# Endocannabinoids and N-acylethanolamines in arterial plasma of fetal sheep

Arterial blood was taken from sheep fetuses carried by ewes kept at low altitude, the control arm of a model of chronic gestational hypoxia. Plasma was profiled with a targeted panel of endocannabinoids, monoacylglycerols, N-acylethanolamines and N-acylglycines, signalling lipids made from fatty acids.

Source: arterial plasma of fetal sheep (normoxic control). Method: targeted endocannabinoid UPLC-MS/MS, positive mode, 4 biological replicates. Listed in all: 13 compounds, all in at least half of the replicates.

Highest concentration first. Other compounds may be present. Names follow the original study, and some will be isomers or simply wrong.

- NAE 18:0
- MG 18:1
- MG 18:2
- MG 20:4
- NAE 18:1
- NAGly 18:1
- NAE 22:4
- NAE 22:6
- NAGly 20:4
- NAE 18:2
- NAE 20:4
- NAE 20:3
- NAE 18:3

Stearoylethanolamide leads, followed by the oleoyl and linoleoyl monoacylglycerols and 2-arachidonoylglycerol (MG 20:4). The linolenoyl ethanolamide (NAE 18:3) is the least abundant analyte.